**Sus scrofa HPD – 4-hydroxyphenylpyruvate dioxygenase**

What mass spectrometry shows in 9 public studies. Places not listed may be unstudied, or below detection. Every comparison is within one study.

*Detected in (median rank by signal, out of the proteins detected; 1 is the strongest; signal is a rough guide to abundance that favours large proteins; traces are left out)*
• liver; rank 88 of 3700 (2 studies, 64 to 110)
• kidney; rank 420 of 3300 (1 study)
• granulosa cells; rank 660 of 3100 (1 study)
• endometrium; rank 3300 of 5100 (1 study)

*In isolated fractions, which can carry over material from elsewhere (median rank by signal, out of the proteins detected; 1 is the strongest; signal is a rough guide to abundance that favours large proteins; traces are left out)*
• liver, cytosol; rank 38 of 1300 (1 study)
• liver, microsomes; rank 110 of 1000 (2 studies, 40 to 180)
• liver, microsomes; rank 180 of 1600 (1 study)

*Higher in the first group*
• backfat of Ningxiang barrow pigs | 240 days vs 60 days of age | 2.1× (n=3)